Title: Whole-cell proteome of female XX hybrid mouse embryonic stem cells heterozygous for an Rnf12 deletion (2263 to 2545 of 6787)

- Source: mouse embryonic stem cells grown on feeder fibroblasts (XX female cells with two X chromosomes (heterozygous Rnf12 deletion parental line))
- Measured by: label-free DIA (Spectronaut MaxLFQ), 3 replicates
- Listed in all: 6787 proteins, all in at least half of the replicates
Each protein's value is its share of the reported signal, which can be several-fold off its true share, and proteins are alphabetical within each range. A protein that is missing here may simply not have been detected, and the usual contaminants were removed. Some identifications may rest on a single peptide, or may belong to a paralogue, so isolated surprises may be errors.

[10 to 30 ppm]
gene	name
Abcg2	Broad substrate specificity ATP-binding cassette transporter ABCG2
Acad8	Isobutyryl-CoA dehydrogenase, mitochondrial
Acat1	Acetyl-CoA acetyltransferase, mitochondrial
Acbd3	Golgi resident protein GCP60
Acot7	Cytosolic acyl coenzyme A thioester hydrolase
Adk	Adenosine kinase
Agfg1	Arf-GAP domain and FG repeat-containing protein 1
Aimp2	Aminoacyl tRNA synthase complex-interacting multifunctional protein 2
Ajuba	LIM domain-containing protein ajuba
Alg2	Alpha-1,3/1,6-mannosyltransferase ALG2
Anapc1	Anaphase-promoting complex subunit 1
Anpep	Aminopeptidase N
Ap1g1	AP-1 complex subunit gamma-1
Ap2s1	AP-2 complex subunit sigma
Ap3b1	AP-3 complex subunit beta-1
Ap3d1	AP-3 complex subunit delta-1
Apmap	Adipocyte plasma membrane-associated protein
Arf4	ADP-ribosylation factor 4
Arhgap1	Rho GTPase-activating protein 1
Arhgef1	Rho guanine nucleotide exchange factor 1
Atad5	ATPase family AAA domain-containing protein 5
Atf7ip	Activating transcription factor 7-interacting protein 1
Atl2	Atlastin-2
Atp5pf	ATP synthase peripheral stalk subunit F6, mitochondrial
Atp6v1h	V-type proton ATPase subunit H
Atxn2	Isoform of O70305, Ataxin-2
Bacc1	BPTF-associated chromatin complex component 1
Baz1a	Isoform of O88379, Bromodomain adjacent to zinc finger domain protein 1A
Bccip	BRCA2 and CDKN1A-interacting protein
Bckdhb	2-oxoisovalerate dehydrogenase subunit beta, mitochondrial
Bcl7b	B-cell CLL/lymphoma 7 protein family member B
Bola1	BolA-like protein 1
Bpnt1	Isoform of Q9Z0S1, 3'(2'),5'-bisphosphate nucleotidase 1
Bpnt2	Golgi-resident adenosine 3',5'-bisphosphate 3'-phosphatase
Brca1	Breast cancer type 1 susceptibility protein homolog
Cand2	Cullin-associated NEDD8-dissociated protein 2
Cav1	Caveolin-1
Ccnb1	G2/mitotic-specific cyclin-B1
Cd81	CD81 antigen
Cdc16	Cell division cycle protein 16 homolog
Cdc23	Cell division cycle protein 23 homolog
Cdc34	Ubiquitin-conjugating enzyme E2 R1
Cdca7	Cell division cycle-associated protein 7
Cdk5rap3	CDK5 regulatory subunit-associated protein 3
Cdkn2aip	CDKN2A-interacting protein
Cetn2	Centrin-2
Chd8	Chromodomain-helicase-DNA-binding protein 8
Chordc1	Cysteine and histidine-rich domain-containing protein 1
Ckmt1	Creatine kinase U-type, mitochondrial
Clasp1	CLIP-associating protein 1
Clic1	Chloride intracellular channel protein 1
Clic4	Chloride intracellular channel protein 4
Cnot10	CCR4-NOT transcription complex subunit 10
Cnot2	CCR4-NOT transcription complex subunit 2
Col1a1	Collagen alpha-1(I) chain
Cox6a1	Cytochrome c oxidase subunit 6A1, mitochondrial
Cpt2	Carnitine O-palmitoyltransferase 2, mitochondrial
Creb1	Cyclic AMP-responsive element-binding protein 1
Crkl	Crk-like protein
Crmp1	Dihydropyrimidinase-related protein 1
Csnk1d	Casein kinase I isoform delta
Cstb	Cystatin-B
Ctsz	Cathepsin Z
Cxadr	Coxsackievirus and adenovirus receptor homolog
Cyb5r1	NADH-cytochrome b5 reductase 1
Dctn1	Isoform of O08788, Dynactin subunit 1
Ddi2	Protein DDI1 homolog 2
Ddt	D-dopachrome decarboxylase
Ddx28	Probable ATP-dependent RNA helicase DDX28
Ddx31	ATP-dependent DNA helicase DDX31
Degs1	Sphingolipid delta(4)-desaturase DES1
Dhrs1	Dehydrogenase/reductase SDR family member 1
Diaph1	Isoform of O08808, Protein diaphanous homolog 1
Dnajc3	DnaJ homolog subfamily C member 3
Dnm2	Dynamin-2
Dusp9	Dual specificity protein phosphatase
Edc3	Enhancer of mRNA-decapping protein 3
Eef1e1	Eukaryotic translation elongation factor 1 epsilon-1
Eif2b1	Translation initiation factor eIF2B subunit alpha
Eif2d	Eukaryotic translation initiation factor 2D
Eif4e2	Eukaryotic translation initiation factor 4E type 2
Elp2	Elongator complex protein 2
Emilin1	EMILIN-1
Epb41l4a	Band 4.1-like protein 4A
Epha4	Ephrin type-A receptor 4
Eral1	GTPase Era, mitochondrial
Eras	GTPase ERas
Ermp1	Endoplasmic reticulum metallopeptidase 1
F11r	Junctional adhesion molecule A
Fads2	Acyl-CoA 6-desaturase
FAM120A	Constitutive coactivator of PPAR-gamma-like protein 1
Fastkd2	FAST kinase domain-containing protein 2, mitochondrial
Fbll1	RNA 2'-O-methyltransferase FBLL1
Fbxo22	F-box only protein 22
Fdft1	Squalene synthase
Fdxr	NADPH:adrenodoxin oxidoreductase, mitochondrial
Frg1	Protein FRG1
Gcdh	Glutaryl-CoA dehydrogenase, mitochondrial
Gemin2	Gem-associated protein 2
Gfpt2	Glutamine--fructose-6-phosphate aminotransferase [isomerizing] 2
Gfus	GDP-L-fucose synthase
Glb1	Beta-galactosidase
Gm2a	Ganglioside GM2 activator
Gnai3	Guanine nucleotide-binding protein G(i) subunit alpha-3
Gng12	Guanine nucleotide-binding protein G(I)/G(S)/G(O) subunit gamma-12
Gns	N-acetylglucosamine-6-sulfatase
Golm2	Protein GOLM2
Gstp2	Glutathione S-transferase P 2
Gstz1	Maleylacetoacetate isomerase
Gtf2e1	General transcription factor IIE subunit 1
Gtf2f2	General transcription factor IIF subunit 2
Gtf2h4	General transcription factor IIH subunit 4
H1-0	Histone H1.0
Hars2	Histidine--tRNA ligase, mitochondrial
Heatr3	HEAT repeat-containing protein 3
Hectd1	Isoform of Q69ZR2, E3 ubiquitin-protein ligase
Hmgcl	Hydroxymethylglutaryl-CoA lyase, mitochondrial
Hpcal1	Hippocalcin-like protein 1
Hspa13	Heat shock 70 kDa protein 13
Igf2r	Cation-independent mannose-6-phosphate receptor
Ino80	Chromatin-remodeling ATPase INO80
Ints10	Integrator complex subunit 10
Ints11	Integrator complex subunit 11
Ints8	Integrator complex subunit 8
Itpr1	Inositol 1,4,5-trisphosphate-gated calcium channel ITPR1
Jam2	Junctional adhesion molecule B
Kat6b	Isoform of Q8BRB7, histone acetyltransferase
Kdm3a	Lysine-specific demethylase 3A
Kpna6	Importin subunit alpha-7
L3mbtl2	Lethal(3)malignant brain tumor-like protein 2
Lactb2	Endoribonuclease LACTB2
Lamtor3	Ragulator complex protein LAMTOR3
Lefty2	Left-right determination factor 2
Lemd2	LEM domain-containing protein 2
Lmo7	LIM domain only 7
Lnpep	Leucyl-cystinyl aminopeptidase
Lonp2	Lon protease homolog 2, peroxisomal
Lsm12	Protein LSM12
Map1s	Microtubule-associated protein 1S
Map2k2	Isoform of Q63932, Dual-specificity mitogen-activated protein kinase kinase 2
Map4k4	Isoform of P97820, Mitogen-activated protein kinase kinase kinase kinase 4
Mapk3	Mitogen-activated protein kinase 3
Mccc1	Methylcrotonoyl-CoA carboxylase subunit alpha, mitochondrial
Mcmbp	Mini-chromosome maintenance complex-binding protein
Med17	Mediator of RNA polymerase II transcription subunit 17
Mettl16	RNA N(6)-adenosine-methyltransferase METTL16
Mmaa	Methylmalonic aciduria type A homolog, mitochondrial
Mnat1	CDK-activating kinase assembly factor MAT1
Mospd2	Motile sperm domain-containing protein 2
Mphosph6	M-phase phosphoprotein 6
Mpp1	55 kDa erythrocyte membrane protein
Mre11	Double-strand break repair protein MRE11
Mri1	Methylthioribose-1-phosphate isomerase
Mrpl18	Large ribosomal subunit protein uL18m
Mrpl2	Large ribosomal subunit protein uL2m
Mrpl20	Large ribosomal subunit protein bL20m
Mrpl34	Large ribosomal subunit protein bL34m
Mrps18b	Small ribosomal subunit protein mS40
Mrps6	Small ribosomal subunit protein bS6m
Msto1	Protein misato homolog 1
Mtarc2	Mitochondrial amidoxime reducing component 2
Mtif2	Translation initiation factor IF-2, mitochondrial
Mydgf	Myeloid-derived growth factor
Naa10	N-alpha-acetyltransferase 10
Naa40	N-alpha-acetyltransferase 40
Ncaph	Condensin complex subunit 2
Ncbp2	Nuclear cap-binding protein subunit 2
Ncor1	Isoform of Q60974, Nuclear receptor corepressor 1
Ndufaf1	Complex I intermediate-associated protein 30, mitochondrial
Nepro	Nucleolus and neural progenitor protein
Nkap	NF-kappa-B-activating protein
Nmd3	60S ribosomal export protein NMD3
Nptn	Neuroplastin
Nradd	Death domain-containing membrane protein NRADD
Nsmce3	Non-structural maintenance of chromosomes element 3 homolog
Nsmce4a	Non-structural maintenance of chromosomes element 4
Nsun5	28S rRNA (cytosine-C(5))-methyltransferase
Nub1	NEDD8 ultimate buster 1
Nubpl	Iron-sulfur cluster transfer protein NUBPL
Nudcd3	NudC domain-containing protein 3
Nusap1	Nucleolar and spindle-associated protein 1
Otud4	OTU domain-containing protein 4
Pacsin2	Protein kinase C and casein kinase substrate in neurons protein 2
Pald1	Isoform of P70261, Paladin
Parl	Presenilin-associated rhomboid-like protein, mitochondrial
Pcmt1	Protein-L-isoaspartate(D-aspartate) O-methyltransferase
Pdcd10	Programmed cell death protein 10
Pdlim5	PDZ and LIM domain protein 5
Pdlim7	PDZ and LIM domain protein 7
Peg10	Retrotransposon-derived protein PEG10
Pfdn1	Prefoldin subunit 1
Pfdn5	Prefoldin subunit 5
Pitpnb	Phosphatidylinositol transfer protein beta isoform
Pla2g15	Lysosomal phospholipase A and acyltransferase
Plcb3	1-phosphatidylinositol 4,5-bisphosphate phosphodiesterase beta-3
Plcd1	1-phosphatidylinositol 4,5-bisphosphate phosphodiesterase delta-1
Pnkp	Bifunctional polynucleotide phosphatase/kinase
Pnpla6	Patatin-like phospholipase domain-containing protein 6
Pold1	DNA polymerase delta catalytic subunit
Pold2	DNA polymerase delta subunit 2
Ppef2	Serine/threonine-protein phosphatase with EF-hands 2
Ppp4c	Serine/threonine-protein phosphatase 4 catalytic subunit
Ppp4r2	Serine/threonine-protein phosphatase 4 regulatory subunit 2
Ppp6r3	Serine/threonine-protein phosphatase 6 regulatory subunit 3
Preb	Guanine nucleotide-exchange factor SEC12
Prelid1	PRELI domain-containing protein 1, mitochondrial
Prim1	DNA primase small subunit
Prim2	DNA primase large subunit
Prodh	Proline dehydrogenase 1, mitochondrial
Prpf38b	Pre-mRNA-splicing factor 38B
Psap	Prosaposin
Ptar1	Protein prenyltransferase alpha subunit repeat-containing 1
Ptgfrn	Prostaglandin F2 receptor negative regulator
Ptgs2	Prostaglandin G/H synthase 2
Ptpa	Serine/threonine-protein phosphatase 2A activator
Pura	Transcriptional activator protein Pur-alpha
Pwwp3a	PWWP domain-containing DNA repair factor 3A
Rab21	Ras-related protein Rab-21
Rab23	Ras-related protein Rab-23
Rap2b	Ras-related protein Rap-2b
Rbm12	RNA-binding protein 12
Rbm12b1	RNA-binding protein 12B-A
Rbm45	RNA-binding protein 45
Rbm7	RNA-binding protein 7
Rbx1	E3 ubiquitin-protein ligase RBX1
Rhot2	Mitochondrial Rho GTPase 2
Rmdn3	Regulator of microtubule dynamics protein 3
Rpap3	RNA polymerase II-associated protein 3
Rpl37a	Large ribosomal subunit protein eL43
Rsl24d1	Probable ribosome biogenesis protein RLP24
S100a4	Protein S100-A4
Sap30bp	SAP30-binding protein
Sbds	Ribosome maturation protein SBDS
Scaf8	SR-related and CTD-associated factor 8
Sco1	Protein SCO1 homolog, mitochondrial
Sec23ip	SEC23-interacting protein
Serpinb6	Serpin B6
Sfr1	Swi5-dependent recombination DNA repair protein 1 homolog
Sirt1	NAD-dependent protein deacetylase sirtuin-1
Slc20a1	Sodium-dependent phosphate transporter 1
Slc4a7	Isoform of Q8BTY2, Anion exchange protein
Sntb2	Beta-2-syntrophin
Snx1	Sorting nexin-1
Snx12	Isoform of O70493, Sorting nexin-12
Spry4	Protein sprouty homolog 4
Sqle	Squalene monooxygenase
Srek1	Splicing regulatory glutamine/lysine-rich protein 1
Stk24	Serine/threonine-protein kinase 24
Strn3	Striatin-3
Stub1	E3 ubiquitin-protein ligase CHIP
Svil	Supervillin
Taf7	Transcription initiation factor TFIID subunit 7
Tfg	TFG protein
Thoc7	THO complex subunit 7 homolog
Timm17b	Mitochondrial import inner membrane translocase subunit Tim17-B
Tle3	Transducin-like enhancer protein 3
Tln2	Isoform of Q71LX4, Talin-2
Tmed1	Transmembrane emp24 domain-containing protein 1
Tmed4	Transmembrane emp24 domain-containing protein 4
Tmem126a	Transmembrane protein 126A
Tmem41b	Transmembrane protein 41B
Tmod3	Tropomodulin-3
Tmx1	Thioredoxin-related transmembrane protein 1
Topbp1	DNA topoisomerase 2-binding protein 1
Trim33	E3 ubiquitin-protein ligase TRIM33
Trmt1l	tRNA (guanine(27)-N(2))-dimethyltransferase
Twf2	Twinfilin-2
Txnl4a	Thioredoxin-like protein 4A
Ube2m	NEDD8-conjugating enzyme Ubc12
Ube4b	Ubiquitin conjugation factor E4 B
Ubl4a	Ubiquitin-like protein 4A
Ubr7	Putative E3 ubiquitin-protein ligase UBR7
Ubxn7	Isoform of Q6P5G6, UBX domain-containing protein 7
Ung	Uracil-DNA glycosylase
Usp19	Ubiquitin carboxyl-terminal hydrolase 19
Vasp	Vasodilator-stimulated phosphoprotein
Vma12	Vacuolar ATPase assembly protein VMA12
Vta1	Vacuolar protein sorting-associated protein VTA1 homolog
Xpo7	Exportin-7
Xrcc1	DNA repair protein XRCC1
Ythdf3	YTH domain-containing family protein 3
Zfp57	Zinc finger protein 57
Znf518b	Zinc finger protein 518B